## Protein abundance in proliferating human IMR90 lung fibroblasts (rows 1–252 of 8837)

IMR90 is a catalogue line of fibroblasts derived from human embryonic lung. It is widely used as a model of replicative senescence because it stops dividing after a limited number of population doublings. These whole-cell lysates come from early-passage, still-dividing cultures grown in serum-containing medium with no added treatment.

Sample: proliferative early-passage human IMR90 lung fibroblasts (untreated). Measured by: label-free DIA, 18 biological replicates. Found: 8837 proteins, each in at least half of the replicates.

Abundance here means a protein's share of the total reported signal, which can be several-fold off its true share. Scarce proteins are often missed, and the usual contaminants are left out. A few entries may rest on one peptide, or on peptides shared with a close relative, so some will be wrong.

{"symbol": "VIM", "protein": "Vimentin", "abundance (ppm)": 38000, "found in": "18/18"}
{"symbol": "H4C16", "protein": "", "abundance (ppm)": 30000, "found in": "18/18"}
{"symbol": "GAPDH", "protein": "Glyceraldehyde-3-phosphate dehydrogenase", "abundance (ppm)": 21000, "found in": "18/18"}
{"symbol": "TUBB", "protein": "Tubulin beta chain", "abundance (ppm)": 12000, "found in": "18/18"}
{"symbol": "PKM", "protein": "Pyruvate kinase PKM", "abundance (ppm)": 10000, "found in": "18/18"}
{"symbol": "LGALS1", "protein": "Galectin-1", "abundance (ppm)": 9800, "found in": "18/18"}
{"symbol": "PFN1", "protein": "Profilin-1", "abundance (ppm)": 9200, "found in": "18/18"}
{"symbol": "ANXA2", "protein": "Annexin A2", "abundance (ppm)": 7800, "found in": "18/18"}
{"symbol": "ENO1", "protein": "Alpha-enolase", "abundance (ppm)": 7200, "found in": "18/18"}
{"symbol": "HSPA8", "protein": "Heat shock cognate 71 kDa protein", "abundance (ppm)": 5700, "found in": "18/18"}
{"symbol": "LDHA", "protein": "L-lactate dehydrogenase A chain", "abundance (ppm)": 5400, "found in": "18/18"}
{"symbol": "HSP90AB1", "protein": "Heat shock protein HSP 90-beta", "abundance (ppm)": 5300, "found in": "18/18"}
{"symbol": "CFL1", "protein": "Cofilin-1", "abundance (ppm)": 5100, "found in": "18/18"}
{"symbol": "EEF2", "protein": "Elongation factor 2", "abundance (ppm)": 4700, "found in": "18/18"}
{"symbol": "FLNA", "protein": "Filamin-A", "abundance (ppm)": 4400, "found in": "18/18"}
{"symbol": "HSPB1", "protein": "Heat shock protein beta-1", "abundance (ppm)": 4300, "found in": "18/18"}
{"symbol": "MYH9", "protein": "Myosin-9", "abundance (ppm)": 4100, "found in": "18/18"}
{"symbol": "SERPINH1", "protein": "Serpin H1", "abundance (ppm)": 4000, "found in": "18/18"}
{"symbol": "TAGLN", "protein": "Transgelin", "abundance (ppm)": 3500, "found in": "18/18"}
{"symbol": "RTN4", "protein": "Reticulon-4", "abundance (ppm)": 3500, "found in": "18/18"}
{"symbol": "HSPA5", "protein": "Endoplasmic reticulum chaperone BiP", "abundance (ppm)": 3500, "found in": "18/18"}
{"symbol": "LDHB", "protein": "L-lactate dehydrogenase B chain", "abundance (ppm)": 3400, "found in": "18/18"}
{"symbol": "NPM1", "protein": "Nucleophosmin", "abundance (ppm)": 3300, "found in": "18/18"}
{"symbol": "RPS16", "protein": "Small ribosomal subunit protein uS9", "abundance (ppm)": 3300, "found in": "18/18"}
{"symbol": "HSP90B1", "protein": "Endoplasmin", "abundance (ppm)": 3200, "found in": "18/18"}
{"symbol": "PPIB", "protein": "Peptidyl-prolyl cis-trans isomerase B", "abundance (ppm)": 3200, "found in": "18/18"}
{"symbol": "YWHAZ", "protein": "14-3-3 protein zeta/delta", "abundance (ppm)": 3100, "found in": "18/18"}
{"symbol": "HNRNPK", "protein": "Heterogeneous nuclear ribonucleoprotein K", "abundance (ppm)": 3100, "found in": "18/18"}
{"symbol": "RPL13", "protein": "Large ribosomal subunit protein eL13", "abundance (ppm)": 3000, "found in": "18/18"}
{"symbol": "RPL12", "protein": "Large ribosomal subunit protein uL11", "abundance (ppm)": 3000, "found in": "18/18"}
{"symbol": "TPI1", "protein": "Triosephosphate isomerase", "abundance (ppm)": 2900, "found in": "18/18"}
{"symbol": "LMNA", "protein": "Prelamin-A/C", "abundance (ppm)": 2900, "found in": "18/18"}
{"symbol": "H1-5", "protein": "Histone H1.5", "abundance (ppm)": 2900, "found in": "18/18"}
{"symbol": "TAGLN2", "protein": "Transgelin-2", "abundance (ppm)": 2800, "found in": "18/18"}
{"symbol": "CALR", "protein": "Calreticulin", "abundance (ppm)": 2700, "found in": "18/18"}
{"symbol": "TPT1", "protein": "Translationally-controlled tumor protein", "abundance (ppm)": 2600, "found in": "18/18"}
{"symbol": "RAB35", "protein": "Ras-related protein Rab-35", "abundance (ppm)": 2600, "found in": "18/18"}
{"symbol": "HSP90AA1", "protein": "Heat shock protein HSP 90-alpha", "abundance (ppm)": 2600, "found in": "18/18"}
{"symbol": "TKT", "protein": "Transketolase", "abundance (ppm)": 2500, "found in": "18/18"}
{"symbol": "RPS7", "protein": "Small ribosomal subunit protein eS7", "abundance (ppm)": 2500, "found in": "18/18"}
{"symbol": "RPL7", "protein": "Large ribosomal subunit protein uL30", "abundance (ppm)": 2400, "found in": "18/18"}
{"symbol": "RPS25", "protein": "Small ribosomal subunit protein eS25", "abundance (ppm)": 2400, "found in": "18/18"}
{"symbol": "UCHL1", "protein": "Ubiquitin carboxyl-terminal hydrolase isozyme L1", "abundance (ppm)": 2400, "found in": "18/18"}
{"symbol": "AHNAK", "protein": "Neuroblast differentiation-associated protein AHNAK", "abundance (ppm)": 2400, "found in": "18/18"}
{"symbol": "RPS9", "protein": "Small ribosomal subunit protein uS4", "abundance (ppm)": 2400, "found in": "18/18"}
{"symbol": "ANXA1", "protein": "Annexin A1", "abundance (ppm)": 2400, "found in": "18/18"}
{"symbol": "RPL18", "protein": "Large ribosomal subunit protein eL18", "abundance (ppm)": 2400, "found in": "18/18"}
{"symbol": "RPS18", "protein": "Small ribosomal subunit protein uS13", "abundance (ppm)": 2400, "found in": "18/18"}
{"symbol": "RAN", "protein": "GTP-binding nuclear protein Ran", "abundance (ppm)": 2300, "found in": "18/18"}
{"symbol": "RPS20", "protein": "Small ribosomal subunit protein uS10", "abundance (ppm)": 2300, "found in": "18/18"}
{"symbol": "RPS3", "protein": "Small ribosomal subunit protein uS3", "abundance (ppm)": 2300, "found in": "18/18"}
{"symbol": "CLIC1", "protein": "Chloride intracellular channel protein 1", "abundance (ppm)": 2300, "found in": "18/18"}
{"symbol": "RPL4", "protein": "Large ribosomal subunit protein uL4", "abundance (ppm)": 2300, "found in": "18/18"}
{"symbol": "RPL10A", "protein": "Large ribosomal subunit protein uL1", "abundance (ppm)": 2200, "found in": "18/18"}
{"symbol": "MYL6", "protein": "Myosin light polypeptide 6", "abundance (ppm)": 2200, "found in": "18/18"}
{"symbol": "FSCN1", "protein": "Fascin", "abundance (ppm)": 2200, "found in": "18/18"}
{"symbol": "RPL26", "protein": "Large ribosomal subunit protein uL24", "abundance (ppm)": 2200, "found in": "18/18"}
{"symbol": "RPL27A", "protein": "Large ribosomal subunit protein uL15", "abundance (ppm)": 2200, "found in": "18/18"}
{"symbol": "HNRNPA2B1", "protein": "Heterogeneous nuclear ribonucleoproteins A2/B1", "abundance (ppm)": 2100, "found in": "18/18"}
{"symbol": "RPS13", "protein": "Small ribosomal subunit protein uS15", "abundance (ppm)": 2100, "found in": "18/18"}
{"symbol": "RPS14", "protein": "Small ribosomal subunit protein uS11", "abundance (ppm)": 2100, "found in": "18/18"}
{"symbol": "P4HB", "protein": "Protein disulfide-isomerase", "abundance (ppm)": 2100, "found in": "18/18"}
{"symbol": "PRDX6", "protein": "Peroxiredoxin-6", "abundance (ppm)": 2100, "found in": "18/18"}
{"symbol": "RPL8", "protein": "Large ribosomal subunit protein uL2", "abundance (ppm)": 2100, "found in": "18/18"}
{"symbol": "RPL6", "protein": "Large ribosomal subunit protein eL6", "abundance (ppm)": 2000, "found in": "18/18"}
{"symbol": "RPS2", "protein": "Small ribosomal subunit protein uS5", "abundance (ppm)": 2000, "found in": "18/18"}
{"symbol": "RPS4X", "protein": "Small ribosomal subunit protein eS4, X isoform", "abundance (ppm)": 2000, "found in": "18/18"}
{"symbol": "PCBP2", "protein": "Poly(rC)-binding protein 2", "abundance (ppm)": 2000, "found in": "18/18"}
{"symbol": "HSPD1", "protein": "60 kDa heat shock protein, mitochondrial", "abundance (ppm)": 2000, "found in": "18/18"}
{"symbol": "EEF1G", "protein": "Elongation factor 1-gamma", "abundance (ppm)": 2000, "found in": "18/18"}
{"symbol": "MSN", "protein": "Moesin", "abundance (ppm)": 1900, "found in": "18/18"}
{"symbol": "RPL11", "protein": "Large ribosomal subunit protein uL5", "abundance (ppm)": 1900, "found in": "18/18"}
{"symbol": "ACTN1", "protein": "Alpha-actinin-1", "abundance (ppm)": 1900, "found in": "18/18"}
{"symbol": "ANXA6", "protein": "Annexin A6", "abundance (ppm)": 1900, "found in": "18/18"}
{"symbol": "CD44", "protein": "CD44 antigen", "abundance (ppm)": 1900, "found in": "18/18"}
{"symbol": "HNRNPC", "protein": "Heterogeneous nuclear ribonucleoproteins C1/C2", "abundance (ppm)": 1900, "found in": "18/18"}
{"symbol": "RPL3", "protein": "Large ribosomal subunit protein uL3", "abundance (ppm)": 1800, "found in": "18/18"}
{"symbol": "RPL23A", "protein": "Large ribosomal subunit protein uL23", "abundance (ppm)": 1800, "found in": "18/18"}
{"symbol": "GSTO1", "protein": "Glutathione S-transferase omega-1", "abundance (ppm)": 1800, "found in": "18/18"}
{"symbol": "CORO1C", "protein": "Coronin-1C", "abundance (ppm)": 1800, "found in": "18/18"}
{"symbol": "RPL24", "protein": "Large ribosomal subunit protein eL24", "abundance (ppm)": 1800, "found in": "18/18"}
{"symbol": "CAP1", "protein": "Adenylyl cyclase-associated protein 1", "abundance (ppm)": 1800, "found in": "18/18"}
{"symbol": "RPS3A", "protein": "Small ribosomal subunit protein eS1", "abundance (ppm)": 1800, "found in": "18/18"}
{"symbol": "EEF1B2", "protein": "Elongation factor 1-beta", "abundance (ppm)": 1700, "found in": "18/18"}
{"symbol": "ATP5F1B", "protein": "ATP synthase F(1) complex subunit beta, mitochondrial", "abundance (ppm)": 1700, "found in": "18/18"}
{"symbol": "EEF1D", "protein": "Elongation factor 1-delta", "abundance (ppm)": 1700, "found in": "18/18"}
{"symbol": "RPS12", "protein": "Small ribosomal subunit protein eS12", "abundance (ppm)": 1700, "found in": "18/18"}
{"symbol": "RPL27", "protein": "Large ribosomal subunit protein eL27", "abundance (ppm)": 1700, "found in": "18/18"}
{"symbol": "CDC37", "protein": "Hsp90 co-chaperone Cdc37", "abundance (ppm)": 1700, "found in": "18/18"}
{"symbol": "RPL31", "protein": "Large ribosomal subunit protein eL31", "abundance (ppm)": 1700, "found in": "18/18"}
{"symbol": "PCBP1", "protein": "Poly(rC)-binding protein 1", "abundance (ppm)": 1600, "found in": "18/18"}
{"symbol": "CLTC", "protein": "Clathrin heavy chain 1", "abundance (ppm)": 1600, "found in": "18/18"}
{"symbol": "RPL18A", "protein": "Large ribosomal subunit protein eL20", "abundance (ppm)": 1600, "found in": "18/18"}
{"symbol": "RPS15A", "protein": "Small ribosomal subunit protein uS8", "abundance (ppm)": 1600, "found in": "18/18"}
{"symbol": "PDIA3", "protein": "Protein disulfide-isomerase A3", "abundance (ppm)": 1600, "found in": "18/18"}
{"symbol": "TUBB4B", "protein": "Tubulin beta-4B chain", "abundance (ppm)": 1600, "found in": "18/18"}
{"symbol": "EIF4A1", "protein": "Eukaryotic initiation factor 4A-I", "abundance (ppm)": 1600, "found in": "18/18"}
{"symbol": "ITGB1", "protein": "Integrin beta-1", "abundance (ppm)": 1600, "found in": "18/18"}
{"symbol": "PDIA6", "protein": "Protein disulfide-isomerase A6", "abundance (ppm)": 1600, "found in": "18/18"}
{"symbol": "CKAP4", "protein": "Cytoskeleton-associated protein 4", "abundance (ppm)": 1600, "found in": "18/18"}
{"symbol": "RPL35", "protein": "Large ribosomal subunit protein uL29", "abundance (ppm)": 1600, "found in": "18/18"}
{"symbol": "CAV1", "protein": "Caveolin-1", "abundance (ppm)": 1500, "found in": "18/18"}
{"symbol": "RPS23", "protein": "Small ribosomal subunit protein uS12", "abundance (ppm)": 1500, "found in": "18/18"}
{"symbol": "RPL7A", "protein": "Large ribosomal subunit protein eL8", "abundance (ppm)": 1500, "found in": "18/18"}
{"symbol": "NCL", "protein": "Nucleolin", "abundance (ppm)": 1500, "found in": "18/18"}
{"symbol": "RPS11", "protein": "Small ribosomal subunit protein uS17", "abundance (ppm)": 1500, "found in": "18/18"}
{"symbol": "RPL23", "protein": "Large ribosomal subunit protein uL14", "abundance (ppm)": 1500, "found in": "18/18"}
{"symbol": "RPS6", "protein": "Small ribosomal subunit protein eS6", "abundance (ppm)": 1500, "found in": "18/18"}
{"symbol": "LASP1", "protein": "LIM and SH3 domain protein 1", "abundance (ppm)": 1500, "found in": "18/18"}
{"symbol": "ATP5F1A", "protein": "ATP synthase F(1) complex subunit alpha, mitochondrial", "abundance (ppm)": 1500, "found in": "18/18"}
{"symbol": "CANX", "protein": "Calnexin", "abundance (ppm)": 1500, "found in": "18/18"}
{"symbol": "RPLP0", "protein": "Large ribosomal subunit protein uL10", "abundance (ppm)": 1500, "found in": "18/18"}
{"symbol": "ARF4", "protein": "ADP-ribosylation factor 4", "abundance (ppm)": 1500, "found in": "18/18"}
{"symbol": "RPS8", "protein": "Small ribosomal subunit protein eS8", "abundance (ppm)": 1400, "found in": "18/18"}
{"symbol": "RPLP1", "protein": "Large ribosomal subunit protein P1", "abundance (ppm)": 1400, "found in": "17/18"}
{"symbol": "GDI2", "protein": "Rab GDP dissociation inhibitor beta", "abundance (ppm)": 1400, "found in": "18/18"}
{"symbol": "RPL14", "protein": "Large ribosomal subunit protein eL14", "abundance (ppm)": 1400, "found in": "18/18"}
{"symbol": "LRRC59", "protein": "Leucine-rich repeat-containing protein 59", "abundance (ppm)": 1400, "found in": "18/18"}
{"symbol": "ARHGDIA", "protein": "Rho GDP-dissociation inhibitor 1", "abundance (ppm)": 1400, "found in": "18/18"}
{"symbol": "CD63", "protein": "CD63 antigen", "abundance (ppm)": 1400, "found in": "18/18"}
{"symbol": "RACK1", "protein": "Small ribosomal subunit protein RACK1", "abundance (ppm)": 1400, "found in": "18/18"}
{"symbol": "ACTN4", "protein": "Alpha-actinin-4", "abundance (ppm)": 1400, "found in": "18/18"}
{"symbol": "VCP", "protein": "Transitional endoplasmic reticulum ATPase", "abundance (ppm)": 1400, "found in": "18/18"}
{"symbol": "VDAC1", "protein": "Non-selective voltage-gated ion channel VDAC1", "abundance (ppm)": 1400, "found in": "18/18"}
{"symbol": "EZR", "protein": "Ezrin", "abundance (ppm)": 1400, "found in": "18/18"}
{"symbol": "YWHAE", "protein": "14-3-3 protein epsilon", "abundance (ppm)": 1400, "found in": "18/18"}
{"symbol": "PGK1", "protein": "Phosphoglycerate kinase 1", "abundance (ppm)": 1300, "found in": "18/18"}
{"symbol": "WDR1", "protein": "WD repeat-containing protein 1", "abundance (ppm)": 1300, "found in": "18/18"}
{"symbol": "RPL22", "protein": "Large ribosomal subunit protein eL22", "abundance (ppm)": 1300, "found in": "18/18"}
{"symbol": "HNRNPU", "protein": "Heterogeneous nuclear ribonucleoprotein U", "abundance (ppm)": 1300, "found in": "18/18"}
{"symbol": "XRCC5", "protein": "X-ray repair cross-complementing protein 5", "abundance (ppm)": 1300, "found in": "18/18"}
{"symbol": "H3-7", "protein": "Histone H3-7", "abundance (ppm)": 1300, "found in": "18/18"}
{"symbol": "VCL", "protein": "Vinculin", "abundance (ppm)": 1300, "found in": "18/18"}
{"symbol": "RPL19", "protein": "Large ribosomal subunit protein eL19", "abundance (ppm)": 1300, "found in": "18/18"}
{"symbol": "RPS19", "protein": "Small ribosomal subunit protein eS19", "abundance (ppm)": 1300, "found in": "18/18"}
{"symbol": "RPL15", "protein": "Large ribosomal subunit protein eL15", "abundance (ppm)": 1300, "found in": "18/18"}
{"symbol": "NACA", "protein": "", "abundance (ppm)": 1200, "found in": "18/18"}
{"symbol": "RPL5", "protein": "Large ribosomal subunit protein uL18", "abundance (ppm)": 1200, "found in": "18/18"}
{"symbol": "PLEC", "protein": "Plectin", "abundance (ppm)": 1200, "found in": "18/18"}
{"symbol": "HNRNPD", "protein": "Heterogeneous nuclear ribonucleoprotein D0", "abundance (ppm)": 1200, "found in": "18/18"}
{"symbol": "GANAB", "protein": "Neutral alpha-glucosidase AB", "abundance (ppm)": 1200, "found in": "18/18"}
{"symbol": "CAVIN1", "protein": "Caveolae-associated protein 1", "abundance (ppm)": 1200, "found in": "18/18"}
{"symbol": "MDH2", "protein": "Malate dehydrogenase, mitochondrial", "abundance (ppm)": 1200, "found in": "18/18"}
{"symbol": "UBA1", "protein": "Ubiquitin-like modifier-activating enzyme 1", "abundance (ppm)": 1200, "found in": "18/18"}
{"symbol": "ALDOA", "protein": "Fructose-bisphosphate aldolase A", "abundance (ppm)": 1200, "found in": "18/18"}
{"symbol": "CCT3", "protein": "T-complex protein 1 subunit gamma", "abundance (ppm)": 1200, "found in": "18/18"}
{"symbol": "HNRNPA1", "protein": "Heterogeneous nuclear ribonucleoprotein A1", "abundance (ppm)": 1100, "found in": "18/18"}
{"symbol": "TXNDC5", "protein": "Thioredoxin domain-containing protein 5", "abundance (ppm)": 1100, "found in": "18/18"}
{"symbol": "RPL34", "protein": "Large ribosomal subunit protein eL34", "abundance (ppm)": 1100, "found in": "18/18"}
{"symbol": "HSPE1", "protein": "10 kDa heat shock protein, mitochondrial", "abundance (ppm)": 1100, "found in": "18/18"}
{"symbol": "TPM3", "protein": "Tropomyosin alpha-3 chain", "abundance (ppm)": 1100, "found in": "18/18"}
{"symbol": "SFPQ", "protein": "Splicing factor, proline- and glutamine-rich", "abundance (ppm)": 1100, "found in": "18/18"}
{"symbol": "HNRNPAB", "protein": "Heterogeneous nuclear ribonucleoprotein A/B", "abundance (ppm)": 1100, "found in": "18/18"}
{"symbol": "PARK7", "protein": "Parkinson disease protein 7", "abundance (ppm)": 1100, "found in": "18/18"}
{"symbol": "SH3BGRL3", "protein": "SH3 domain-binding glutamic acid-rich-like protein 3", "abundance (ppm)": 1100, "found in": "18/18"}
{"symbol": "RPL35A", "protein": "Large ribosomal subunit protein eL33", "abundance (ppm)": 1100, "found in": "18/18"}
{"symbol": "CCT4", "protein": "T-complex protein 1 subunit delta", "abundance (ppm)": 1100, "found in": "18/18"}
{"symbol": "TLN1", "protein": "Talin-1", "abundance (ppm)": 1100, "found in": "18/18"}
{"symbol": "RAB7A", "protein": "Ras-related protein Rab-7a", "abundance (ppm)": 1000, "found in": "18/18"}
{"symbol": "RPLP2", "protein": "Large ribosomal subunit protein P2", "abundance (ppm)": 1000, "found in": "18/18"}
{"symbol": "ZYX", "protein": "Zyxin", "abundance (ppm)": 1000, "found in": "18/18"}
{"symbol": "ACTR2", "protein": "Actin-related protein 2", "abundance (ppm)": 1000, "found in": "18/18"}
{"symbol": "KPNB1", "protein": "Importin subunit beta-1", "abundance (ppm)": 1000, "found in": "18/18"}
{"symbol": "CCT8", "protein": "T-complex protein 1 subunit theta", "abundance (ppm)": 1000, "found in": "18/18"}
{"symbol": "CSRP1", "protein": "Cysteine and glycine-rich protein 1", "abundance (ppm)": 1000, "found in": "18/18"}
{"symbol": "PDIA4", "protein": "Protein disulfide-isomerase A4", "abundance (ppm)": 1000, "found in": "18/18"}
{"symbol": "LAMP1", "protein": "Lysosome-associated membrane glycoprotein 1", "abundance (ppm)": 1000, "found in": "18/18"}
{"symbol": "FAU", "protein": "Ubiquitin-like FUBI-ribosomal protein eS30 fusion protein", "abundance (ppm)": 990, "found in": "18/18"}
{"symbol": "CCT6A", "protein": "T-complex protein 1 subunit zeta", "abundance (ppm)": 990, "found in": "18/18"}
{"symbol": "TUBB3", "protein": "Tubulin beta-3 chain", "abundance (ppm)": 980, "found in": "18/18"}
{"symbol": "TPM4", "protein": "Tropomyosin alpha-4 chain", "abundance (ppm)": 980, "found in": "18/18"}
{"symbol": "PGD", "protein": "6-phosphogluconate dehydrogenase, decarboxylating", "abundance (ppm)": 970, "found in": "18/18"}
{"symbol": "RPL32", "protein": "Large ribosomal subunit protein eL32", "abundance (ppm)": 970, "found in": "18/18"}
{"symbol": "RPL21", "protein": "Large ribosomal subunit protein eL21", "abundance (ppm)": 960, "found in": "18/18"}
{"symbol": "TUBB6", "protein": "Tubulin beta-6 chain", "abundance (ppm)": 960, "found in": "18/18"}
{"symbol": "RPS28", "protein": "Small ribosomal subunit protein eS28", "abundance (ppm)": 960, "found in": "18/18"}
{"symbol": "ARPC3", "protein": "Actin-related protein 2/3 complex subunit 3", "abundance (ppm)": 950, "found in": "18/18"}
{"symbol": "SLC25A3", "protein": "Solute carrier family 25 member 3", "abundance (ppm)": 940, "found in": "18/18"}
{"symbol": "HNRNPM", "protein": "Heterogeneous nuclear ribonucleoprotein M", "abundance (ppm)": 940, "found in": "18/18"}
{"symbol": "ILF2", "protein": "Interleukin enhancer-binding factor 2", "abundance (ppm)": 940, "found in": "18/18"}
{"symbol": "CS", "protein": "Citrate synthase, mitochondrial", "abundance (ppm)": 940, "found in": "18/18"}
{"symbol": "HSPA9", "protein": "Stress-70 protein, mitochondrial", "abundance (ppm)": 930, "found in": "18/18"}
{"symbol": "COTL1", "protein": "Coactosin-like protein", "abundance (ppm)": 930, "found in": "18/18"}
{"symbol": "PCNA", "protein": "Proliferating cell nuclear antigen", "abundance (ppm)": 930, "found in": "18/18"}
{"symbol": "CALU", "protein": "Calumenin", "abundance (ppm)": 920, "found in": "18/18"}
{"symbol": "STMN1", "protein": "Stathmin", "abundance (ppm)": 910, "found in": "18/18"}
{"symbol": "TCP1", "protein": "T-complex protein 1 subunit alpha", "abundance (ppm)": 900, "found in": "18/18"}
{"symbol": "YWHAQ", "protein": "14-3-3 protein theta", "abundance (ppm)": 900, "found in": "18/18"}
{"symbol": "RPS24", "protein": "Small ribosomal subunit protein eS24", "abundance (ppm)": 900, "found in": "18/18"}
{"symbol": "VDAC2", "protein": "Non-selective voltage-gated ion channel VDAC2", "abundance (ppm)": 890, "found in": "18/18"}
{"symbol": "THY1", "protein": "Thy-1 membrane glycoprotein", "abundance (ppm)": 870, "found in": "18/18"}
{"symbol": "MDH1", "protein": "Malate dehydrogenase, cytoplasmic", "abundance (ppm)": 860, "found in": "18/18"}
{"symbol": "RPL28", "protein": "Large ribosomal subunit protein eL28", "abundance (ppm)": 860, "found in": "18/18"}
{"symbol": "H2AC21", "protein": "Histone H2A type 2-B", "abundance (ppm)": 850, "found in": "18/18"}
{"symbol": "SUN2", "protein": "SUN domain-containing protein 2", "abundance (ppm)": 850, "found in": "18/18"}
{"symbol": "RPL36", "protein": "Large ribosomal subunit protein eL36", "abundance (ppm)": 840, "found in": "18/18"}
{"symbol": "TALDO1", "protein": "Transaldolase", "abundance (ppm)": 840, "found in": "18/18"}
{"symbol": "PFKP", "protein": "ATP-dependent 6-phosphofructokinase, platelet type", "abundance (ppm)": 840, "found in": "18/18"}
{"symbol": "SEPTIN9", "protein": "Septin-9", "abundance (ppm)": 830, "found in": "18/18"}
{"symbol": "SRSF3", "protein": "Serine/arginine-rich splicing factor 3", "abundance (ppm)": 820, "found in": "18/18"}
{"symbol": "RPN1", "protein": "Dolichyl-diphosphooligosaccharide--protein glycosyltransferase subunit 1", "abundance (ppm)": 820, "found in": "18/18"}
{"symbol": "RPS26", "protein": "Small ribosomal subunit protein eS26", "abundance (ppm)": 820, "found in": "18/18"}
{"symbol": "COL1A1", "protein": "Collagen alpha-1(I) chain", "abundance (ppm)": 810, "found in": "18/18"}
{"symbol": "HNRNPA3", "protein": "Heterogeneous nuclear ribonucleoprotein A3", "abundance (ppm)": 810, "found in": "18/18"}
{"symbol": "DSTN", "protein": "Destrin", "abundance (ppm)": 810, "found in": "18/18"}
{"symbol": "GPI", "protein": "Glucose-6-phosphate isomerase", "abundance (ppm)": 800, "found in": "18/18"}
{"symbol": "PLS3", "protein": "Plastin-3", "abundance (ppm)": 800, "found in": "18/18"}
{"symbol": "ARPC2", "protein": "Actin-related protein 2/3 complex subunit 2", "abundance (ppm)": 800, "found in": "18/18"}
{"symbol": "LGALS3", "protein": "Galectin-3", "abundance (ppm)": 800, "found in": "18/18"}
{"symbol": "RPS5", "protein": "Small ribosomal subunit protein uS7", "abundance (ppm)": 800, "found in": "18/18"}
{"symbol": "S100A11", "protein": "Protein S100-A11", "abundance (ppm)": 800, "found in": "18/18"}
{"symbol": "CNN2", "protein": "Calponin-2", "abundance (ppm)": 790, "found in": "18/18"}
{"symbol": "SYNCRIP", "protein": "Heterogeneous nuclear ribonucleoprotein Q", "abundance (ppm)": 790, "found in": "18/18"}
{"symbol": "CCT2", "protein": "T-complex protein 1 subunit beta", "abundance (ppm)": 780, "found in": "18/18"}
{"symbol": "MVP", "protein": "Major vault protein", "abundance (ppm)": 780, "found in": "18/18"}
{"symbol": "CAPZA1", "protein": "F-actin-capping protein subunit alpha-1", "abundance (ppm)": 770, "found in": "18/18"}
{"symbol": "SLC25A6", "protein": "ADP/ATP translocase 3", "abundance (ppm)": 770, "found in": "18/18"}
{"symbol": "SND1", "protein": "Staphylococcal nuclease domain-containing protein 1", "abundance (ppm)": 770, "found in": "18/18"}
{"symbol": "ACLY", "protein": "ATP-citrate synthase", "abundance (ppm)": 770, "found in": "18/18"}
{"symbol": "FKBP10", "protein": "Peptidyl-prolyl cis-trans isomerase FKBP10", "abundance (ppm)": 770, "found in": "18/18"}
{"symbol": "DHX9", "protein": "ATP-dependent RNA helicase A", "abundance (ppm)": 760, "found in": "18/18"}
{"symbol": "CCT7", "protein": "T-complex protein 1 subunit eta", "abundance (ppm)": 760, "found in": "18/18"}
{"symbol": "CYB5R3", "protein": "NADH-cytochrome b5 reductase 3", "abundance (ppm)": 750, "found in": "18/18"}
{"symbol": "LAMP2", "protein": "Lysosome-associated membrane glycoprotein 2", "abundance (ppm)": 740, "found in": "18/18"}
{"symbol": "PSMA1", "protein": "Proteasome subunit alpha type-1", "abundance (ppm)": 740, "found in": "18/18"}
{"symbol": "PLIN3", "protein": "Perilipin-3", "abundance (ppm)": 740, "found in": "18/18"}
{"symbol": "ARPC5", "protein": "Actin-related protein 2/3 complex subunit 5", "abundance (ppm)": 740, "found in": "18/18"}
{"symbol": "PRDX2", "protein": "Peroxiredoxin-2", "abundance (ppm)": 730, "found in": "18/18"}
{"symbol": "RNH1", "protein": "Ribonuclease inhibitor", "abundance (ppm)": 730, "found in": "18/18"}
{"symbol": "TPM2", "protein": "Tropomyosin beta chain", "abundance (ppm)": 730, "found in": "18/18"}
{"symbol": "PRDX3", "protein": "Thioredoxin-dependent peroxide reductase, mitochondrial", "abundance (ppm)": 730, "found in": "18/18"}
{"symbol": "G6PD", "protein": "Glucose-6-phosphate 1-dehydrogenase", "abundance (ppm)": 720, "found in": "18/18"}
{"symbol": "CAPZB", "protein": "F-actin-capping protein subunit beta", "abundance (ppm)": 720, "found in": "18/18"}
{"symbol": "SLC25A5", "protein": "ADP/ATP translocase 2", "abundance (ppm)": 720, "found in": "18/18"}
{"symbol": "YBX1", "protein": "Y-box-binding protein 1", "abundance (ppm)": 720, "found in": "18/18"}
{"symbol": "PHB2", "protein": "Prohibitin-2", "abundance (ppm)": 710, "found in": "18/18"}
{"symbol": "CALD1", "protein": "Caldesmon", "abundance (ppm)": 710, "found in": "18/18"}
{"symbol": "SEPTIN2", "protein": "Septin-2", "abundance (ppm)": 710, "found in": "18/18"}
{"symbol": "STIP1", "protein": "Stress-induced-phosphoprotein 1", "abundance (ppm)": 710, "found in": "18/18"}
{"symbol": "NUP98", "protein": "Nuclear pore complex protein Nup98-Nup96", "abundance (ppm)": 700, "found in": "18/18"}
{"symbol": "S100A10", "protein": "Protein S100-A10", "abundance (ppm)": 700, "found in": "18/18"}
{"symbol": "DDOST", "protein": "Dolichyl-diphosphooligosaccharide--protein glycosyltransferase 48 kDa subunit", "abundance (ppm)": 700, "found in": "18/18"}
{"symbol": "COL6A3", "protein": "Collagen alpha-3(VI) chain", "abundance (ppm)": 700, "found in": "18/18"}
{"symbol": "HSPA4", "protein": "Heat shock 70 kDa protein 4", "abundance (ppm)": 700, "found in": "18/18"}
{"symbol": "PEBP1", "protein": "Phosphatidylethanolamine-binding protein 1", "abundance (ppm)": 690, "found in": "18/18"}
{"symbol": "RAB3D", "protein": "Ras-related protein Rab-3D", "abundance (ppm)": 690, "found in": "18/18"}
{"symbol": "S100A6", "protein": "Protein S100-A6", "abundance (ppm)": 690, "found in": "18/18"}
{"symbol": "RPL38", "protein": "Large ribosomal subunit protein eL38", "abundance (ppm)": 690, "found in": "18/18"}
{"symbol": "AKR1B1", "protein": "Aldo-keto reductase family 1 member B1", "abundance (ppm)": 690, "found in": "18/18"}
{"symbol": "RPL30", "protein": "Large ribosomal subunit protein eL30", "abundance (ppm)": 690, "found in": "18/18"}
{"symbol": "PRDX4", "protein": "Peroxiredoxin-4", "abundance (ppm)": 680, "found in": "18/18"}
{"symbol": "MT-CO2", "protein": "Cytochrome c oxidase subunit 2", "abundance (ppm)": 680, "found in": "18/18"}

Vimentin, glycolytic enzymes such as GAPDH, PKM, ENO1 and LDHA, and actin-binding proteins such as profilin-1, cofilin-1 and filamin-A lead the list. Collagen-handling and mesenchymal proteins such as Serpin H1 (HSP47) and transgelin also rank high, as expected for fibroblasts.